Bacteroides thetaiotaomicron BT_2689 Putative TetR transcriptional regulator

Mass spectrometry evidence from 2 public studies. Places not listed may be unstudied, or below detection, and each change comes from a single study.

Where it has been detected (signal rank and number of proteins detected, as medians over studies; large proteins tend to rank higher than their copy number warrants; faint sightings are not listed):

- cultured cells (Bacteroides thetaiotaomicron with Agathobacter rectalis) [no. 1300 of 2000 (1 study)]
- cultured cells [no. 1400 of 2000 (1 study)]

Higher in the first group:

- egg-white protein vs glucose as sole carbon source [Bacteroides thetaiotaomicron VPI-5482 cultures in minimal medium]: 3× (n=3)
- mucin vs glucose as sole carbon source [Bacteroides thetaiotaomicron VPI-5482 cultures in minimal medium]: 4.7× (n=3)